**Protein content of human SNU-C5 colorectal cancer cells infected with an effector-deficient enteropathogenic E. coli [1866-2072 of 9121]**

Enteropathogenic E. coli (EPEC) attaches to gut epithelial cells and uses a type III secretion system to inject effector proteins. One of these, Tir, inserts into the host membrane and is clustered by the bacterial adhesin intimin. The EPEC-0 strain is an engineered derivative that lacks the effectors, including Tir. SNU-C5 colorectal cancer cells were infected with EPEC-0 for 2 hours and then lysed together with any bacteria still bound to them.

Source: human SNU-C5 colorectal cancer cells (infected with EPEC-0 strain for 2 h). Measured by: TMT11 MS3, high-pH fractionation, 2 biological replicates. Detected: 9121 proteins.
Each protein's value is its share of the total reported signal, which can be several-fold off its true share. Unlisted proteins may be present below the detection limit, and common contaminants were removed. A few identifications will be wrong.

1866. La-related protein 4 (LARP4): 0.014%
1867. Peptidyl-prolyl cis-trans isomerase E (PPIE): 0.014%
1868. Syntaxin-7 (STX7): 0.014%
1869. Sodium/potassium-transporting ATPase subunit beta-3 (ATP1B3): 0.014%
1870. Peptidyl-prolyl cis-trans isomerase NIMA-interacting 1 (PIN1): 0.014%
1871. Aldehyde dehydrogenase family 16 member A1 (ALDH16A1): 0.014%
1872. Large ribosomal subunit protein uL3m (MRPL3): 0.014%
1873. Specifically androgen-regulated gene protein (SARG): 0.014%
1874. SUMO-conjugating enzyme UBC9 (UBE2I): 0.014%
1875. Myeloid-derived growth factor (MYDGF): 0.014%
1876. Nucleolar protein 10 (NOL10): 0.014%
1877. ATPase GET3 (GET3): 0.014%
1878. Vacuolar protein sorting-associated protein 11 homolog (VPS11): 0.014%
1879. Nuclear protein localization protein 4 homolog (NPLOC4): 0.014%
1880. ATP-dependent zinc metalloprotease YME1L1 (YME1L1): 0.014%
1881. Actin-related protein 2/3 complex subunit 4 (ARPC4): 0.014%
1882. Serine/arginine repetitive matrix protein 1 (SRRM1): 0.014%
1883. N-acetylgalactosaminyltransferase 7 (GALNT7): 0.014%
1884. Kanadaptin (SLC4A1AP): 0.014%
1885. tRNA (guanine(26)-N(2))-dimethyltransferase (TRMT1): 0.014%
1886. Large ribosomal subunit protein eL43 (RPL37A): 0.014%
1887. Nuclear pore glycoprotein p62 (NUP62): 0.014%
1888. Protein IWS1 homolog (IWS1): 0.014%
1889. 28S rRNA (cytosine-C(5))-methyltransferase (NSUN5): 0.014%
1890. Exocyst complex component 3 (EXOC3): 0.014%
1891. High mobility group protein HMGI-C (HMGA2): 0.014%
1892. Chromobox protein homolog 5 (CBX5): 0.014%
1893. Leydig cell tumor 10 kDa protein homolog (C19orf53): 0.014%
1894. Trigger factor (tig) from Escherichia coli: 0.014%
1895. Unconventional myosin-Vb (MYO5B): 0.014%
1896. Conserved oligomeric Golgi complex subunit 1 (COG1): 0.014%
1897. Phosphatidylinositol 5-phosphate 4-kinase type-2 gamma (PIP4K2C): 0.014%
1898. Nucleolar protein 16 (NOP16): 0.014%
1899. CD2 antigen cytoplasmic tail-binding protein 2 (CD2BP2): 0.014%
1900. Mitochondrial-processing peptidase subunit beta (PMPCB): 0.014%
1901. FK506-binding protein 15 (FKBP15): 0.014%
1902. Ankyrin repeat domain-containing protein 17 (ANKRD17): 0.014%
1903. Band 4.1-like protein 1 (EPB41L1): 0.014%
1904. Phosphatidylinositol transfer protein alpha isoform (PITPNA): 0.014%
1905. COP9 signalosome complex subunit 3 (COPS3): 0.014%
1906. Tissue factor (F3): 0.014%
1907. Protein LSM14 homolog B (LSM14B): 0.014%
1908. Glucose-6-phosphate isomerase (pgi) from Escherichia coli: 0.014%
1909. Growth factor receptor-bound protein 2 (GRB2): 0.014%
1910. Fatty acid-binding protein 5 (FABP5): 0.014%
1911. Sterile alpha motif domain-containing protein 9 (SAMD9): 0.014%
1912. Phosphorylated adapter RNA export protein (PHAX): 0.014%
1913. Liprin-alpha-1 (PPFIA1): 0.014%
1914. ADP-ribosylation factor 6 (ARF6): 0.014%
1915. Lanosterol 14-alpha demethylase (CYP51A1): 0.014%
1916. Growth hormone-inducible transmembrane protein (GHITM): 0.014%
1917. RAB11-binding protein RELCH (RELCH): 0.014%
1918. Ribosome biogenesis protein NOP53 (NOP53): 0.014%
1919. N-terminal kinase-like protein (SCYL1): 0.014%
1920. Protein S100-A13 (S100A13): 0.014%
1921. Protein CMSS1 (CMSS1): 0.014%
1922. Large ribosomal subunit protein uL24m (MRPL24): 0.014%
1923. ADP-ribose pyrophosphatase, mitochondrial (NUDT9): 0.014%
1924. Pre-mRNA-splicing regulator WTAP (WTAP): 0.014%
1925. Carnitine O-palmitoyltransferase 1, liver isoform (CPT1A): 0.014%
1926. THO complex subunit 5 (THOC5): 0.014%
1927. Nitric oxide synthase-interacting protein (NOSIP): 0.014%
1928. Long-chain fatty acid transport protein 2 (SLC27A2): 0.014%
1929. Dehydrogenase/reductase SDR family member 7 (DHRS7): 0.014%
1930. Thyroid receptor-interacting protein 6 (TRIP6): 0.014%
1931. Conserved oligomeric Golgi complex subunit 7 (COG7): 0.014%
1932. EH domain-binding protein 1-like protein 1 (EHBP1L1): 0.014%
1933. Cell division cycle protein 27 homolog (CDC27): 0.014%
1934. dCTP pyrophosphatase 1 (DCTPP1): 0.014%
1935. 5'-nucleotidase (NT5E): 0.014%
1936. Switch-associated protein 70 (SWAP70): 0.014%
1937. Ankycorbin (RAI14): 0.014%
1938. Nucleoporin Nup37 (NUP37): 0.014%
1939. PHD finger protein 14 (PHF14): 0.014%
1940. UBX domain-containing protein 1 (UBXN1): 0.014%
1941. Exosome complex component RRP40 (EXOSC3): 0.014%
1942. Y-box-binding protein 3 (YBX3): 0.014%
1943. Aspartate--tRNA ligase, mitochondrial (DARS2): 0.014%
1944. Ubiquitin domain-containing protein UBFD1 (UBFD1): 0.014%
1945. Ubiquitin carboxyl-terminal hydrolase 8 (USP8): 0.014%
1946. Procollagen-lysine,2-oxoglutarate 5-dioxygenase 1 (PLOD1): 0.014%
1947. Golgi integral membrane protein 4 (GOLIM4): 0.014%
1948. Conserved oligomeric Golgi complex subunit 3 (COG3): 0.014%
1949. [F-actin]-monooxygenase MICAL2 (MICAL2): 0.014%
1950. Lariat debranching enzyme (DBR1): 0.014%
1951. Sorting nexin-3 (SNX3): 0.014%
1952. PHD finger-like domain-containing protein 5A (PHF5A): 0.014%
1953. mRNA-capping enzyme (RNGTT): 0.014%
1954. tRNA N6-adenosine threonylcarbamoyltransferase (OSGEP): 0.014%
1955. Guanine nucleotide-binding protein G(s) subunit alpha isoforms XLas (GNAS): 0.014%
1956. Glutathione S-transferase kappa 1 (GSTK1): 0.014%
1957. Large ribosomal subunit protein mL37 (MRPL37): 0.014%
1958. Autophagy-related protein 16-1 (ATG16L1): 0.014%
1959. Short/branched chain specific acyl-CoA dehydrogenase, mitochondrial (ACADSB): 0.013%
1960. Transcriptional repressor p66-alpha (GATAD2A): 0.013%
1961. Electrogenic aspartate/glutamate antiporter SLC25A12, mitochondrial (SLC25A12): 0.013%
1962. Mitotic checkpoint serine/threonine-protein kinase BUB1 beta (BUB1B): 0.013%
1963. RNA polymerase II-associated factor 1 homolog (PAF1): 0.013%
1964. ER membrane protein complex subunit 8 (EMC8): 0.013%
1965. RNA-binding motif protein, X chromosome (RBMX): 0.013%
1966. SURP and G-patch domain-containing protein 1 (SUGP1): 0.013%
1967. RalBP1-associated Eps domain-containing protein 1 (REPS1): 0.013%
1968. Acyl-protein thioesterase 1 (LYPLA1): 0.013%
1969. Mannose-1-phosphate guanylyltransferase regulatory subunit alpha (GMPPA): 0.013%
1970. Probable E3 ubiquitin-protein ligase HERC4 (HERC4): 0.013%
1971. Dynactin subunit 3 (DCTN3): 0.013%
1972. Large subunit GTPase 1 homolog (LSG1): 0.013%
1973. COP9 signalosome complex subunit 6 (COPS6): 0.013%
1974. Glutathione peroxidase 1 (GPX1): 0.013%
1975. Caspase-8 (CASP8): 0.013%
1976. Flotillin-2 (FLOT2): 0.013%
1977. Eukaryotic translation initiation factor 1 (EIF1): 0.013%
1978. TOX high mobility group box family member 4 (TOX4): 0.013%
1979. Alanine--tRNA ligase (alaS) from Escherichia coli: 0.013%
1980. Proteasome subunit beta type-4 (PSMB4): 0.013%
1981. Outer mitochondrial transmembrane helix translocase (ATAD1): 0.013%
1982. Eukaryotic translation initiation factor 4H (EIF4H): 0.013%
1983. Large ribosomal subunit protein uL16m (MRPL16): 0.013%
1984. Low-density lipoprotein receptor (LDLR): 0.013%
1985. Cyclin-dependent kinase 7 (CDK7): 0.013%
1986. DNA primase small subunit (PRIM1): 0.013%
1987. pre-mRNA 3' end processing protein WDR33 (WDR33): 0.013%
1988. Proton-coupled zinc antiporter SLC30A1 (SLC30A1): 0.013%
1989. THO complex subunit 3 (THOC3): 0.013%
1990. Progranulin (GRN): 0.013%
1991. CD9 antigen (CD9): 0.013%
1992. Phospholipase B-like 1 (PLBD1): 0.013%
1993. CAP-Gly domain-containing linker protein 2 (CLIP2): 0.013%
1994. Protein kinase C delta type (PRKCD): 0.013%
1995. CAAX prenyl protease 1 homolog (ZMPSTE24): 0.013%
1996. Amyloid beta precursor like protein 2 (APLP2): 0.013%
1997. Enoyl-CoA delta isomerase 1, mitochondrial (ECI1): 0.013%
1998. Lysine-specific demethylase 2A (KDM2A): 0.013%
1999. B-cell CLL/lymphoma 9-like protein (BCL9L): 0.013%
2000. TAR DNA-binding protein 43 (TARDBP): 0.013%
2001. Sequestosome-1 (SQSTM1): 0.013%
2002. Ubiquitin thioesterase OTUB1 (OTUB1): 0.013%
2003. Dihydrolipoyllysine-residue acetyltransferase component of pyruvate dehydrogenase complex (aceF) from Escherichia coli: 0.013%
2004. Set1/Ash2 histone methyltransferase complex subunit ASH2 (ASH2L): 0.013%
2005. Protein FAM91A1 (FAM91A1): 0.013%
2006. RING finger protein 214 (RNF214): 0.013%
2007. Long-chain-fatty-acid--CoA ligase 1 (ACSL1): 0.013%
2008. Elongation factor-like GTPase 1 (EFL1): 0.013%
2009. Sepiapterin reductase (SPR): 0.013%
2010. Protein canopy homolog 2 (CNPY2): 0.013%
2011. Egl nine homolog 1 (EGLN1): 0.013%
2012. NADH dehydrogenase [ubiquinone] 1 alpha subcomplex assembly factor 4 (NDUFAF4): 0.013%
2013. Sulfhydryl oxidase 2 (QSOX2): 0.013%
2014. Prenylcysteine oxidase 1 (PCYOX1): 0.013%
2015. Transmembrane protein 33 (TMEM33): 0.013%
2016. Leucine--tRNA ligase, mitochondrial (LARS2): 0.013%
2017. Adenylyl cyclase-associated protein 2 (CAP2): 0.013%
2018. Polyglutamine-binding protein 1 (PQBP1): 0.013%
2019. Double-strand break repair protein MRE11 (MRE11): 0.013%
2020. Cytochrome c oxidase assembly factor 7 (COA7): 0.013%
2021. Oligoribonuclease, mitochondrial (REXO2): 0.013%
2022. Transmembrane emp24 domain-containing protein 9 (TMED9): 0.013%
2023. Protein FAM83D (FAM83D): 0.013%
2024. Dihydrolipoyl dehydrogenase (lpdA) from Escherichia coli: 0.013%
2025. F-BAR domain only protein 2 (FCHO2): 0.013%
2026. Cancer-related nucleoside-triphosphatase (NTPCR): 0.013%
2027. E3 ubiquitin-protein ligase RAD18 (RAD18): 0.013%
2028. Aldehyde dehydrogenase family 3 member A2 (ALDH3A2): 0.013%
2029. 3-hydroxyisobutyryl-CoA hydrolase, mitochondrial (HIBCH): 0.013%
2030. Dipeptidyl peptidase 1 (CTSC): 0.013%
2031. Heme-binding protein 1 (HEBP1): 0.013%
2032. [Pyruvate dehydrogenase [acetyl-transferring]]-phosphatase 1, mitochondrial (PDP1): 0.013%
2033. Aflatoxin B1 aldehyde reductase member 2 (AKR7A2): 0.013%
2034. Nucleolysin TIAR (TIAL1): 0.013%
2035. Ran-binding protein 3 (RANBP3): 0.013%
2036. Cohesin subunit SA-2 (STAG2): 0.013%
2037. Centrin-2 (CETN2): 0.013%
2038. Formin-binding protein 1-like (FNBP1L): 0.013%
2039. Tyrosine-protein kinase Lyn (LYN): 0.013%
2040. Acyl-protein thioesterase 2 (LYPLA2): 0.013%
2041. Putative phospholipase B-like 2 (PLBD2): 0.013%
2042. Peripheral plasma membrane protein CASK (CASK): 0.013%
2043. PCI domain-containing protein 2 (PCID2): 0.013%
2044. NmrA-like family domain-containing protein 1 (NMRAL1): 0.013%
2045. Ubiquitin-conjugating enzyme E2 T (UBE2T): 0.013%
2046. TBC1 domain family member 4 (TBC1D4): 0.013%
2047. DNA polymerase epsilon catalytic subunit A (POLE): 0.013%
2048. CTP synthase 2 (CTPS2): 0.013%
2049. Large ribosomal subunit protein bL9 (rplI) from Escherichia coli: 0.013%
2050. Protein S100-P (S100P): 0.013%
2051. Ras-related protein Ral-A (RALA): 0.013%
2052. Retinol dehydrogenase 13 (RDH13): 0.013%
2053. Serine/threonine-protein kinase TBK1 (TBK1): 0.013%
2054. Ribosomal RNA small subunit methyltransferase NEP1 (EMG1): 0.013%
2055. Partner of Y14 and mago (PYM1): 0.013%
2056. Branched-chain-amino-acid aminotransferase, mitochondrial (BCAT2): 0.013%
2057. Pyruvate dehydrogenase protein X component, mitochondrial (PDHX): 0.013%
2058. F-box only protein 2 (FBXO2): 0.013%
2059. Proline-serine-threonine phosphatase-interacting protein 2 (PSTPIP2): 0.013%
2060. Aladin (AAAS): 0.013%
2061. MAP7 domain-containing protein 1 (MAP7D1): 0.013%
2062. V-type proton ATPase subunit E 1 (ATP6V1E1): 0.013%
2063. Rho GTPase-activating protein 5 (ARHGAP5): 0.013%
2064. Nucleolar complex protein 4 homolog (NOC4L): 0.013%
2065. Coiled-coil domain-containing protein 134 (CCDC134): 0.013%
2066. Ubiquitin-protein ligase E3C (UBE3C): 0.013%
2067. Methylthioribulose-1-phosphate dehydratase (APIP): 0.013%
2068. Cytochrome b5 (CYB5A): 0.013%
2069. Translation machinery-associated protein 16 (TMA16): 0.013%
2070. Serine/arginine-rich splicing factor 4 (SRSF4): 0.013%
2071. Large ribosomal subunit protein mL66 (MRPS18A): 0.013%
2072. Piwi-like protein 1 (PIWIL1): 0.013%